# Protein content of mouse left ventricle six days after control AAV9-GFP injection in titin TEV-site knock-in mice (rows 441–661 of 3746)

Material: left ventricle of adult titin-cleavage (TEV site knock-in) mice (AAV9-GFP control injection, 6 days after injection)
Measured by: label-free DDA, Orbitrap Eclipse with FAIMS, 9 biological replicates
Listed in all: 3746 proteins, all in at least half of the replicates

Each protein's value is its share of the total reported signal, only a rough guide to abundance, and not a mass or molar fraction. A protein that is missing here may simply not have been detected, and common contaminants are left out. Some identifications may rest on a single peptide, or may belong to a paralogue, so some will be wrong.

Cap1 (Adenylyl cyclase-associated protein 1): 110 ppm; Rhoc (Rho-related GTP-binding protein RhoC): 110 ppm; Ywhab (14-3-3 protein beta/alpha): 110 ppm; Gsn (Gelsolin): 110 ppm; Canx (Calnexin): 110 ppm; Stip1 (Stress-induced-phosphoprotein 1): 110 ppm; Itpa (Inosine triphosphate pyrophosphatase): 110 ppm; Ap1b1 (AP-1 complex subunit beta-1): 110 ppm; P4hb (Protein disulfide-isomerase): 110 ppm; Fermt2 (Fermitin family homolog 2): 110 ppm; Lnpep (Leucyl-cystinyl aminopeptidase): 110 ppm; H3-3a (Histone H3.3): 110 ppm; Dnaja2 (DnaJ homolog subfamily A member 2): 110 ppm; F13a1 (Coagulation factor XIII A chain): 110 ppm; Sorbs2 (Sorbin and SH3 domain-containing protein 2): 110 ppm; Capzb (F-actin-capping protein subunit beta): 110 ppm; Actn4 (Alpha-actinin-4): 110 ppm; Eci2 (Enoyl-CoA delta isomerase 2): 100 ppm; Ndufb5 (NADH dehydrogenase [ubiquinone] 1 beta subcomplex subunit 5, mitochondrial): 100 ppm; Rpl3l (Large ribosomal subunit protein uL3-like): 100 ppm.
Cdh2 (Cadherin-2): 100 ppm; Pcx (Pyruvate carboxylase): 100 ppm; Rps15 (Small ribosomal subunit protein uS19): 100 ppm; Maob (Amine oxidase [flavin-containing] B): 100 ppm; Gys1 (Glycogen [starch] synthase, muscle): 100 ppm; Rnh1 (Ribonuclease inhibitor): 100 ppm; Scp2 (Sterol carrier protein 2): 100 ppm; Col6a6 (Collagen alpha-6(VI) chain): 100 ppm; Cdc42 (Cell division control protein 42 homolog): 100 ppm; Nit2 (Omega-amidase NIT2): 100 ppm; Rps17 (Small ribosomal subunit protein eS17): 99 ppm; Pdlim1 (PDZ and LIM domain protein 1): 99 ppm; Psma1 (Proteasome subunit alpha type-1): 99 ppm; Tagln2 (Transgelin-2): 98 ppm; Gmpr (GMP reductase 1): 98 ppm; Abhd11 (sn-1-specific diacylglycerol lipase ABHD11): 97 ppm; Rpn1 (Dolichyl-diphosphooligosaccharide--protein glycosyltransferase subunit 1): 97 ppm; Psmd2 (26S proteasome non-ATPase regulatory subunit 2): 97 ppm; Apeh (Acyl-peptide hydrolase): 97 ppm; Mff (Mitochondrial fission factor): 97 ppm.
Lmna (Prelamin-A/C): 96 ppm; Cox6a1 (Cytochrome c oxidase subunit 6A1, mitochondrial): 96 ppm; Coq5 (2-methoxy-6-polyprenyl-1,4-benzoquinol methylase, mitochondrial): 96 ppm; Tsfm (Elongation factor Ts, mitochondrial): 96 ppm; Snx5 (Sorting nexin-5): 96 ppm; Rpl3 (Large ribosomal subunit protein uL3): 96 ppm; Ndufb4 (NADH dehydrogenase [ubiquinone] 1 beta subcomplex subunit 4): 96 ppm; Park7 (Parkinson disease protein 7 homolog): 95 ppm; Pdk1 ([Pyruvate dehydrogenase (acetyl-transferring)] kinase isozyme 1, mitochondrial): 95 ppm; Glod4 (Glyoxalase domain-containing protein 4): 94 ppm; Gfm1 (Elongation factor G, mitochondrial): 94 ppm; Ank2 (Ankyrin-2): 93 ppm; Cct5 (T-complex protein 1 subunit epsilon): 93 ppm; Capn2 (Calpain-2 catalytic subunit): 93 ppm; Coq7 (NADPH-dependent 3-demethoxyubiquinone 3-hydroxylase, mitochondrial): 93 ppm; Unc45b (Protein unc-45 homolog B): 93 ppm; Lta4h (Leukotriene A-4 hydrolase): 93 ppm; Orm1 (Alpha-1-acid glycoprotein 1): 92 ppm; Coq10a (Coenzyme Q10A): 92 ppm; Flna (Filamin-A): 92 ppm.
Gpx1 (Glutathione peroxidase 1): 92 ppm; Atp6v1a (V-type proton ATPase catalytic subunit A): 91 ppm; Cyb5b (Cytochrome b5 type B): 91 ppm; Usp5 (Ubiquitin carboxyl-terminal hydrolase): 91 ppm; Ddx3x (ATP-dependent RNA helicase DDX3X): 90 ppm; Npm1 (Nucleophosmin): 90 ppm; Ces1d (Carboxylesterase 1D): 90 ppm; Arl6ip5 (PRA1 family protein 3): 89 ppm; Pgm5 (Phosphoglucomutase-like protein 5): 89 ppm; Ablim1 (Actin-binding LIM protein 1): 89 ppm; Usp14 (Ubiquitin carboxyl-terminal hydrolase): 89 ppm; Usp9x (Ubiquitinyl hydrolase 1): 89 ppm; Fech (Ferrochelatase, mitochondrial): 88 ppm; Ptpn11 (Tyrosine-protein phosphatase non-receptor type 11): 88 ppm; Tns1 (Tensin 1): 88 ppm; Ccdc90b (Coiled-coil domain-containing protein 90B, mitochondrial): 87 ppm; Pcnt (Pericentrin): 87 ppm; Dnajc11 (DnaJ homolog subfamily C member 11): 87 ppm; Bcam (Basal cell adhesion molecule): 87 ppm; Tagln (Transgelin): 87 ppm.
Uqcrq (Cytochrome b-c1 complex subunit 8): 87 ppm; Lap3 (Cytosol aminopeptidase): 87 ppm; Ndufb2 (NADH dehydrogenase [ubiquinone] 1 beta subcomplex subunit 2, mitochondrial): 87 ppm; Rps5 (40S ribosomal protein S5): 87 ppm; Npepps (Puromycin-sensitive aminopeptidase): 86 ppm; Cndp2 (Cytosolic non-specific dipeptidase): 86 ppm; Aco1 (Cytoplasmic aconitate hydratase): 86 ppm; Snta1 (Alpha-1-syntrophin): 85 ppm; Ndufa6 (NADH dehydrogenase [ubiquinone] 1 alpha subcomplex subunit 6): 85 ppm; Lgals1 (Galectin-1): 84 ppm; Vapa (Vesicle-associated membrane protein-associated protein A): 83 ppm; Txlnb (Beta-taxilin): 83 ppm; Ak2 (Adenylate kinase 2, mitochondrial): 83 ppm; Atpaf1 (ATP synthase mitochondrial F1 complex assembly factor 1): 83 ppm; Gdi1 (Rab GDP dissociation inhibitor alpha): 83 ppm; Gsto1 (Glutathione S-transferase omega-1): 83 ppm; Sorbs1 (Sorbin and SH3 domain-containing protein 1): 83 ppm; Prkaca (cAMP-dependent protein kinase catalytic subunit alpha): 82 ppm; Mtfp1 (Mitochondrial fission process protein 1): 82 ppm; Ndufv3 (Complex I-9kD): 81 ppm.
Rpl17 (Large ribosomal subunit protein uL22): 81 ppm; Hnrnpa1 (Heterogeneous nuclear ribonucleoprotein A1): 80 ppm; Prep (Prolyl endopeptidase): 80 ppm; Ilk (Scaffold protein ILK): 80 ppm; Hnrnpd (Heterogeneous nuclear ribonucleoprotein D0): 80 ppm; Psmb4 (Proteasome subunit beta type-4): 80 ppm; Tubb6 (Tubulin beta-6 chain): 80 ppm; Nt5c3a (Cytosolic 5'-nucleotidase 3A): 80 ppm; Mlycd (Malonyl-CoA decarboxylase, mitochondrial): 80 ppm; Rab1a (Ras-related protein Rab-1A): 79 ppm; Idh1 (Isocitrate dehydrogenase [NADP] cytoplasmic): 79 ppm; Rps3 (Small ribosomal subunit protein uS3): 79 ppm; Eef1b (Elongation factor 1-beta): 79 ppm; Dysf (Dysferlin): 78 ppm; Gstm5 (Glutathione S-transferase Mu 5): 78 ppm; Acox1 (Peroxisomal acyl-coenzyme A oxidase 1): 78 ppm; Rab7a (Ras-related protein Rab-7a): 78 ppm; Ptgr2 (Prostaglandin reductase 2): 77 ppm; Rps10 (40S ribosomal protein S10): 77 ppm; Psmc3 (26S proteasome regulatory subunit 6A): 76 ppm.
Xdh (Xanthine dehydrogenase/oxidase): 76 ppm; Ahsg (Alpha-2-HS-glycoprotein): 76 ppm; Gpd1 (Glycerol-3-phosphate dehydrogenase [NAD(+)], cytoplasmic): 75 ppm; Slc4a1 (Band 3 anion transport protein): 75 ppm; Mdp1 (Magnesium-dependent phosphatase 1): 74 ppm; Oxsm (3-oxoacyl-[acyl-carrier-protein] synthase, mitochondrial): 74 ppm; Ipo5 (Importin-5): 74 ppm; Kpnb1 (Importin subunit beta-1): 74 ppm; Fam162a (Protein FAM162A): 74 ppm; Cct6a (Chaperonin containing Tcp1, subunit 6a (Zeta)): 74 ppm; Lum (Lumican): 74 ppm; Hnrnpab (Heterogeneous nuclear ribonucleoprotein A/B): 73 ppm; Rplp0 (Large ribosomal subunit protein uL10): 73 ppm; Naxd (ATP-dependent (S)-NAD(P)H-hydrate dehydratase): 73 ppm; Rpl9-ps6 (60S ribosomal protein L9): 73 ppm; Apoa4 (Apolipoprotein A-IV): 73 ppm; Adh5 (Alcohol dehydrogenase class-3): 72 ppm; Rps3a (Small ribosomal subunit protein eS1): 72 ppm; Adk (Adenosine kinase): 72 ppm; Wars1 (Tryptophan--tRNA ligase, cytoplasmic): 72 ppm.
Coq3 (Ubiquinone biosynthesis O-methyltransferase, mitochondrial): 71 ppm; Grpel1 (GrpE protein homolog 1, mitochondrial): 71 ppm; Hhatl (Protein-cysteine N-palmitoyltransferase HHAT-like protein): 71 ppm; Twf2 (Twinfilin-2): 70 ppm; Hccs (Holocytochrome c-type synthase): 70 ppm; Eif4a2 (Eukaryotic initiation factor 4A-II): 70 ppm; Dpysl3 (Dihydropyrimidinase-related protein 3): 70 ppm; Rsu1 (Ras suppressor protein 1): 70 ppm; Aldh1a1 (Aldehyde dehydrogenase 1A1): 70 ppm; Ppp2r2a (Serine/threonine-protein phosphatase 2A 55 kDa regulatory subunit B alpha isoform): 69 ppm; Psmd11 (26S proteasome non-ATPase regulatory subunit 11): 69 ppm; Psmc5 (26S proteasome regulatory subunit 8): 69 ppm; Dglucy (D-glutamate cyclase, mitochondrial): 68 ppm; Dync1i2 (Cytoplasmic dynein 1 intermediate chain 2): 68 ppm; Cbr4 (3-oxoacyl-[acyl-carrier-protein] reductase): 68 ppm; Rhoa (Transforming protein RhoA): 68 ppm; Ctnna3 (Catenin alpha-3): 68 ppm; Rtcb (RNA-splicing ligase RtcB homolog): 68 ppm; Sdr39u1 (Epimerase family protein SDR39U1): 67 ppm; Ddx1 (ATP-dependent RNA helicase DDX1): 67 ppm.
Txnrd2 (Thioredoxin-disulfide reductase): 67 ppm; Ktn1 (Kinectin): 67 ppm; Lman2 (Vesicular integral-membrane protein VIP36): 67 ppm; Prkar1a (cAMP-dependent protein kinase type I-alpha regulatory subunit): 66 ppm; Lama4 (Laminin subunit alpha-4): 66 ppm; Tpm4 (Tropomyosin alpha-4 chain): 66 ppm; Ctsb (Cathepsin B): 65 ppm; Tom1l2 (TOM1-like protein 2): 65 ppm; Paics (Bifunctional phosphoribosylaminoimidazole carboxylase/phosphoribosylaminoimidazole succinocarboxamide synthetase): 65 ppm; Uggt1 (UDP-glucose:glycoprotein glucosyltransferase 1): 65 ppm; Itih1 (Inter-alpha-trypsin inhibitor heavy chain H1): 65 ppm; Eef1d (Eef1d protein): 65 ppm; Gyg (Glycogenin): 64 ppm; Glg1 (Golgi apparatus protein 1): 64 ppm; Impa2 (Inositol monophosphatase 2): 64 ppm; Armc1 (Armadillo repeat-containing protein 1): 64 ppm; Crip2 (Cysteine-rich protein 2): 64 ppm; Psme2 (Proteasome activator complex subunit 2): 64 ppm; Pfn1 (Profilin-1): 64 ppm; Slc25a31 (ADP/ATP translocase 4): 63 ppm.
Rab2a (Ras-related protein Rab-2A): 63 ppm; Actr2 (Actin-related protein 2): 63 ppm; Tomm20 (Mitochondrial import receptor subunit TOM20 homolog): 63 ppm; Hspa4l (Heat shock 70 kDa protein 4L): 63 ppm; Jph2 (Junctophilin-2): 63 ppm; Q8VE95 (UPF0598 protein C8orf82 homolog): 63 ppm; Rtn4 (Reticulon-4): 63 ppm; Me1 (Malic enzyme): 63 ppm; Itih4 (Inter alpha-trypsin inhibitor, heavy chain 4): 63 ppm; Acyp2 (Acylphosphatase-2): 63 ppm; Rab1b (Ras-related protein Rab-1B): 62 ppm; Psmc1 (26S proteasome regulatory subunit 4): 62 ppm; Cnn1 (Calponin-1): 62 ppm; Arl8b (ADP-ribosylation factor-like protein 8B): 62 ppm; Auh (Methylglutaconyl-CoA hydratase, mitochondrial): 62 ppm; Tcp1 (T-complex protein 1 subunit alpha): 62 ppm; Pafah1b2 (Platelet-activating factor acetylhydrolase IB subunit alpha2): 62 ppm; Aldh1b1 (Aldehyde dehydrogenase X, mitochondrial): 62 ppm; Rps4x (Small ribosomal subunit protein eS4): 62 ppm; Cand1 (Cullin-associated NEDD8-dissociated protein 1): 62 ppm.
Anp32a (Acidic leucine-rich nuclear phosphoprotein 32 family member A): 62 ppm; Gpx3 (Glutathione peroxidase 3): 61 ppm; Anxa4 (Annexin A4): 61 ppm; Psmc4 (26S proteasome regulatory subunit 6B): 61 ppm; Gnai2 (Guanine nucleotide-binding protein G(i) subunit alpha-2): 61 ppm; Aoc3 (Amine oxidase [copper-containing] 3): 61 ppm; Ndufa1 (NADH dehydrogenase [ubiquinone] 1 alpha subcomplex subunit 1): 60 ppm; Sec22b (Vesicle-trafficking protein SEC22b): 60 ppm; Rpl4 (Large ribosomal subunit protein uL4): 60 ppm; Psmd7 (26S proteasome non-ATPase regulatory subunit 7): 60 ppm; Grhpr (Glyoxylate reductase/hydroxypyruvate reductase): 60 ppm; Dguok (Deoxyguanosine kinase, mitochondrial): 60 ppm; Ranbp2 (E3 SUMO-protein ligase RanBP2): 59 ppm; Pdk2 ([Pyruvate dehydrogenase (acetyl-transferring)] kinase isozyme 2, mitochondrial): 59 ppm; Cops4 (COP9 signalosome complex subunit 4): 59 ppm; Lmnb1 (Lamin-B1): 59 ppm; Tkt (Transketolase): 59 ppm; Ethe1 (Persulfide dioxygenase ETHE1, mitochondrial): 59 ppm; Camk2d (Calcium/calmodulin-dependent protein kinase): 59 ppm; Adhfe1 (Hydroxyacid-oxoacid transhydrogenase, mitochondrial): 59 ppm.
Cct8 (T-complex protein 1 subunit theta): 58 ppm.